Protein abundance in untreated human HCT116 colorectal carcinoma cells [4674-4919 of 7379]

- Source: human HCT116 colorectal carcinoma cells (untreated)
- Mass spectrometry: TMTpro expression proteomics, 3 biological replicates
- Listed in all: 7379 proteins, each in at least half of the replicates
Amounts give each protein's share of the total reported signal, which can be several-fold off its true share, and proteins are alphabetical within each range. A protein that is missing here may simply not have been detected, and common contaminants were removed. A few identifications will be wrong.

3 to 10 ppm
- ABHD16A – Phosphatidylserine lipase ABHD16A
- ABT1 – Activator of basal transcription 1
- ACAD10 – Acyl-CoA dehydrogenase family member 10
- ANAPC7 – Anaphase-promoting complex subunit 7
- ANKZF1 – tRNA endonuclease ANKZF1
- APOL2 – Apolipoprotein L2
- ARHGAP17 – Rho GTPase-activating protein 17
- ARHGEF18 – Rho guanine nucleotide exchange factor 18
- ARID2 – AT-rich interactive domain-containing protein 2
- ARMCX3 – Armadillo repeat-containing X-linked protein 3
- ATG13 – Autophagy-related protein 13
- ATG9A – Autophagy-related protein 9A
- ATPAF1 – ATP synthase mitochondrial F1 complex assembly factor 1
- AZGP1 – Zinc-alpha-2-glycoprotein
- BACH1 – Transcription regulator protein BACH1
- BAG1 – BAG family molecular chaperone regulator 1
- BBC3 – Bcl-2-binding component 3, isoforms 1/2
- BBS1 – BBSome complex member BBS1
- BCAS3 – BCAS3 microtubule associated cell migration factor
- BORCS6 – BLOC-1-related complex subunit 6
- C15orf40 – UPF0235 protein C15orf40
- C2CD2 – C2 domain-containing protein 2
- C2CD2L – Phospholipid transfer protein C2CD2L
- C2orf69 – Mitochondrial protein C2orf69
- C3orf38 – Uncharacterized protein C3orf38
- C6orf47 – Uncharacterized protein C6orf47
- CAMSAP3 – Calmodulin-regulated spectrin-associated protein 3
- CDC42EP3 – Cdc42 effector protein 3
- CDK13 – Cyclin-dependent kinase 13
- CDK17 – Cyclin-dependent kinase 17
- CDK8 – Cyclin-dependent kinase 8
- CDS2 – Phosphatidate cytidylyltransferase 2
- CENPC – Centromere protein C
- CETN3 – Centrin-3
- CHD1L – Chromodomain-helicase-DNA-binding protein 1-like
- CHKA – Choline kinase alpha
- CLIC3 – Chloride intracellular channel protein 3
- CLP1 – Polyribonucleotide 5'-hydroxyl-kinase Clp1
- CMC2 – COX assembly mitochondrial protein 2 homolog
- COG6 – Conserved oligomeric Golgi complex subunit 6
- COG8 – Conserved oligomeric Golgi complex subunit 8
- COL6A2 – Collagen alpha-2(VI) chain
- COMMD9 – COMM domain-containing protein 9
- COQ8B – Atypical kinase COQ8B, mitochondrial
- CRACD – Capping protein-inhibiting regulator of actin dynamics
- CRBN – Protein cereblon
- CREG1 – Protein CREG1
- CSPP1 – Centrosome and spindle pole-associated protein 1
- CUX2 – Homeobox protein cut-like 2
- DBNDD1 – Dysbindin domain-containing protein 1
- DDX31 – ATP-dependent DNA helicase DDX31
- DDX3Y – ATP-dependent RNA helicase DDX3Y
- DEF6 – Differentially expressed in FDCP 6 homolog
- DGCR8 – Microprocessor complex subunit DGCR8
- DHX35 – Probable ATP-dependent RNA helicase DHX35
- DHX40 – Probable ATP-dependent RNA helicase DHX40
- DHX57 – Putative ATP-dependent RNA helicase DHX57
- DNAH14 – Dynein axonemal heavy chain 14
- DNAJC21 – DnaJ homolog subfamily C member 21
- DOCK1 – Dedicator of cytokinesis protein 1
- DPH3 – Diphthamide biosynthesis protein 3
- DSCC1 – Sister chromatid cohesion protein DCC1
- DSN1 – Kinetochore-associated protein DSN1 homolog
- DUS3L – tRNA-dihydrouridine(47) synthase [NAD(P)(+)]-like
- DVL2 – Segment polarity protein dishevelled homolog DVL-2
- EARS2 – Nondiscriminating glutamyl-tRNA synthetase EARS2, mitochondrial
- EDEM3 – ER degradation-enhancing alpha-mannosidase-like protein 3
- EIF4G3 – Eukaryotic translation initiation factor 4 gamma 3
- ELOA – Elongin-A
- ENDOG – Endonuclease G, mitochondrial
- EPS8L1 – Epidermal growth factor receptor kinase substrate 8-like protein 1
- ERAP1 – Endoplasmic reticulum aminopeptidase 1
- ERCC3 – General transcription and DNA repair factor IIH helicase/translocase subunit XPB
- FAH – Fumarylacetoacetase
- FAM204A – Protein FAM204A
- FAM234A – Protein FAM234A
- FAM241A – Uncharacterized protein FAM241A
- FAS – Tumor necrosis factor receptor superfamily member 6
- FASTKD3 – FAST kinase domain-containing protein 3, mitochondrial
- FBXL18 – F-box/LRR-repeat protein 18
- FGF2 – Fibroblast growth factor 2
- FNDC3A – Fibronectin type-III domain-containing protein 3A
- FRRS1 – Ferric-chelate reductase 1
- FSD1 – Fibronectin type III and SPRY domain-containing protein 1
- FUT8 – Alpha-(1,6)-fucosyltransferase
- GALK2 – N-acetylgalactosamine kinase
- GATB – Glutamyl-tRNA(Gln) amidotransferase subunit B, mitochondrial
- GID4 – Glucose-induced degradation protein 4 homolog
- GID8 – Glucose-induced degradation protein 8 homolog
- GINS4 – DNA replication complex GINS protein SLD5
- GLE1 – mRNA export factor GLE1
- GPATCH1 – G patch domain-containing protein 1
- GPT2 – Alanine aminotransferase 2
- GRB7 – Growth factor receptor-bound protein 7
- GSDME – Gasdermin-E
- GSKIP – GSK3B-interacting protein
- H2BC26 – Histone H2B type 3-B
- HLA-E – HLA class I histocompatibility antigen, alpha chain E
- HMGN4 – High mobility group nucleosome-binding domain-containing protein 4
- HSD17B8 – (3R)-3-hydroxyacyl-CoA dehydrogenase
- HSP90AB2P – Putative heat shock protein HSP 90-beta 2
- IFIT5 – Interferon-induced protein with tetratricopeptide repeats 5
- INPP4A – Inositol polyphosphate-4-phosphatase type I A
- INTS8 – Integrator complex subunit 8
- IRF3 – Interferon regulatory factor 3
- ITSN2 – Intersectin-2
- KANK1 – KN motif and ankyrin repeat domain-containing protein 1
- KATNA1 – Katanin p60 ATPase-containing subunit A1
- KIAA1191 – Putative monooxygenase p33MONOX
- KIF20A – Kinesin-like protein KIF20A
- KIF22 – Kinesin-like protein KIF22
- KNTC1 – Kinetochore-associated protein 1
- KSR1 – Kinase suppressor of Ras 1
- LAMB2 – Laminin subunit beta-2
- LONP2 – Lon protease homolog 2, peroxisomal
- LZTS2 – Leucine zipper putative tumor suppressor 2
- MADD – MAP kinase-activating death domain protein
- MAPK12 – Mitogen-activated protein kinase 12
- MARF1 – Meiosis regulator and mRNA stability factor 1
- MCUR1 – Mitochondrial calcium uniporter regulator 1
- MEAK7 – MTOR-associated protein MEAK7
- MED29 – Mediator of RNA polymerase II transcription subunit 29
- MINDY3 – Ubiquitin carboxyl-terminal hydrolase MINDY-3
- MKRN2 – E3 ubiquitin-protein ligase makorin-2
- MOCS3 – Adenylyltransferase and sulfurtransferase MOCS3
- MORC2 – ATPase MORC2
- MORC3 – MORC family CW-type zinc finger protein 3
- MOSPD2 – Motile sperm domain-containing protein 2
- MROH1 – Maestro heat-like repeat-containing protein family member 1
- MRPL16 – Large ribosomal subunit protein uL16m
- MRPL34 – Large ribosomal subunit protein bL34m
- MRPL41 – Large ribosomal subunit protein mL41
- MRPL52 – Large ribosomal subunit protein mL52
- MRPS16 – Small ribosomal subunit protein bS16m
- MT-CO1 – Cytochrome c oxidase subunit 1
- NAA16 – N-alpha-acetyltransferase 16, NatA auxiliary subunit
- NAGA – Alpha-N-acetylgalactosaminidase
- NDUFB2 – NADH dehydrogenase [ubiquinone] 1 beta subcomplex subunit 2, mitochondrial
- NF2 – Merlin
- NFAT5 – Nuclear factor of activated T-cells 5
- NFKBIB – NF-kappa-B inhibitor beta
- NHSL1 – NHS-like protein 1
- NPC1 – NPC intracellular cholesterol transporter 1
- NPW – Neuropeptide W
- NSUN4 – 5-cytosine rRNA methyltransferase NSUN4
- NTSR1 – Neurotensin receptor type 1
- NUDT1 – Oxidized purine nucleoside triphosphate hydrolase
- ODF2 – Outer dense fiber protein 2
- OLFML2A – Olfactomedin-like protein 2A
- OPTN – Optineurin
- OTUD7B – OTU domain-containing protein 7B
- PAN3 – PAN2-PAN3 deadenylation complex subunit PAN3
- PARP14 – Protein mono-ADP-ribosyltransferase PARP14
- PATL1 – Protein PAT1 homolog 1
- PBXIP1 – Pre-B-cell leukemia transcription factor-interacting protein 1
- PDLIM3 – PDZ and LIM domain protein 3
- PLCD3 – 1-phosphatidylinositol 4,5-bisphosphate phosphodiesterase delta-3
- PLEK2 – Pleckstrin-2
- PLEKHA5 – Pleckstrin homology domain-containing family A member 5
- PLEKHM2 – Pleckstrin homology domain-containing family M member 2
- PMF1 – Polyamine-modulated factor 1
- PMVK – Phosphomevalonate kinase
- PNKD – Probable thioesterase PNKD
- PNKP – Bifunctional polynucleotide phosphatase/kinase
- POLE – DNA polymerase epsilon catalytic subunit A
- POLR1F – DNA-directed RNA polymerase I subunit RPA43
- POM121C – Nuclear envelope pore membrane protein POM 121C
- POU2F1 – POU domain, class 2, transcription factor 1
- PSMF1 – Proteasome inhibitor PI31 subunit
- PTBP3 – Polypyrimidine tract-binding protein 3
- PTGR3 – Prostaglandin reductase 3
- PTPRA – Receptor-type tyrosine-protein phosphatase alpha
- QKI – KH domain-containing RNA-binding protein QKI
- QRSL1 – Glutamyl-tRNA(Gln) amidotransferase subunit A, mitochondrial
- R3HCC1 – R3H and coiled-coil domain-containing protein 1
- RAB11FIP5 – Rab11 family-interacting protein 5
- RAB29 – Ras-related protein Rab-7L1
- RABEP2 – Rab GTPase-binding effector protein 2
- REXO4 – RNA exonuclease 4
- RNASEH2B – Ribonuclease H2 subunit B
- RNF14 – E3 ubiquitin-protein ligase RNF14
- RPP25L – Ribonuclease P protein subunit p25-like protein
- RPS6KA4 – Ribosomal protein S6 kinase alpha-4
- RRP7A – Ribosomal RNA-processing protein 7 homolog A
- S100A8 – Protein S100-A8
- SBF1 – Myotubularin-related protein 5
- SEC22A – Vesicle-trafficking protein SEC22a
- SELENOS – Selenoprotein S
- SEMA4D – Semaphorin-4D
- SEPHS2 – Selenide, water dikinase 2
- SEZ6L2 – Seizure 6-like protein 2
- SGTB – Small glutamine-rich tetratricopeptide repeat-containing protein beta
- SKA3 – Spindle and kinetochore-associated protein 3
- SLC25A32 – Solute carrier family 25 member 32
- SLC30A1 – Proton-coupled zinc antiporter SLC30A1
- SLC30A9 – Proton-coupled zinc antiporter SLC30A9, mitochondrial
- SLC9A6 – Sodium/hydrogen exchanger 6
- SMARCB1 – SWI/SNF-related matrix-associated actin-dependent regulator of chromatin subfamily B member 1
- SMG8 – Nonsense-mediated mRNA decay factor SMG8
- SMG9 – Nonsense-mediated mRNA decay factor SMG9
- SRBD1 – S1 RNA-binding domain-containing protein 1
- STAG1 – Cohesin subunit SA-1
- STAM2 – Signal transducing adapter molecule 2
- STARD3 – StAR-related lipid transfer protein 3
- STIM1 – Stromal interaction molecule 1
- SUZ12 – Polycomb protein SUZ12
- TAF1 – Transcription initiation factor TFIID subunit 1
- TAF4 – Transcription initiation factor TFIID subunit 4
- TATDN3 – Deoxyribonuclease TATDN3
- TBC1D23 – TBC1 domain family member 23
- TELO2 – Telomere length regulation protein TEL2 homolog
- TGFB1I1 – Transforming growth factor beta-1-induced transcript 1 protein
- TIAM1 – Rho guanine nucleotide exchange factor TIAM1
- TIMP2 – Metalloproteinase inhibitor 2
- TMEM40 – Transmembrane protein 40
- TMEM68 – DGAT1/2-independent enzyme synthesizing storage lipids
- TMTC3 – Protein O-mannosyl-transferase TMTC3
- TNFSF9 – Tumor necrosis factor ligand superfamily member 9
- TOR1A – Torsin-1A
- TOX4 – TOX high mobility group box family member 4
- TPRG1L – Tumor protein p63-regulated gene 1-like protein
- TRMT61B – tRNA (adenine(58)-N(1))-methyltransferase, mitochondrial
- TRPM2 – Transient receptor potential cation channel subfamily M member 2
- TSPAN9 – Tetraspanin-9
- TTI2 – TELO2-interacting protein 2
- TYW1 – S-adenosyl-L-methionine-dependent tRNA 4-demethylwyosine synthase TYW1
- UAP1L1 – UDP-N-acetylhexosamine pyrophosphorylase-like protein 1
- UBXN6 – UBX domain-containing protein 6
- UNC119 – Protein unc-119 homolog A
- URB2 – Unhealthy ribosome biogenesis protein 2 homolog
- USP16 – Ubiquitin carboxyl-terminal hydrolase 16
- USP25 – Ubiquitin carboxyl-terminal hydrolase 25
- VARS2 – Valine--tRNA ligase, mitochondrial
- VIPAS39 – Spermatogenesis-defective protein 39 homolog
- VPS72 – Vacuolar protein sorting-associated protein 72 homolog
- VSIR – V-type immunoglobulin domain-containing suppressor of T-cell activation
- WDCP – WD repeat and coiled-coil-containing protein
- WDR41 – WD repeat-containing protein 41
- YAE1 – Protein YAE1 homolog
- YIF1B – Protein YIF1B
- ZBTB21 – Zinc finger and BTB domain-containing protein 21
- ZCCHC9 – Zinc finger CCHC domain-containing protein 9
- ZDHHC18 – Palmitoyltransferase ZDHHC18
- ZFPL1 – Zinc finger protein-like 1
- ZNF512 – Zinc finger protein 512
- ZNF800 – Zinc finger protein 800